**PF3D7_1137700, Calcium-binding protein, putative in Plasmodium falciparum**

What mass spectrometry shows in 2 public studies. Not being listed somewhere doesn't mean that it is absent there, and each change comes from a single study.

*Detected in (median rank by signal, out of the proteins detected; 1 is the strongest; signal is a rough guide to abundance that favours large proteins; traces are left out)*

- stage V gametocytes  no. 1300 of 2300 (1 study)
- cultured cells  no. 2600 of 4100 (1 study)

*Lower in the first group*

- DPL deletion vs wild type, day 6 — Plasmodium falciparum IGP2 gametocytes in cultured human red blood cells — 3.6x (n=4)
- DPL deletion vs wild type, day 9 — Plasmodium falciparum IGP2 gametocytes in cultured human red blood cells — 5.5x (n=4)
- DPL deletion vs wild type, day 12 — Plasmodium falciparum IGP2 gametocytes in cultured human red blood cells — 5.7x (n=4)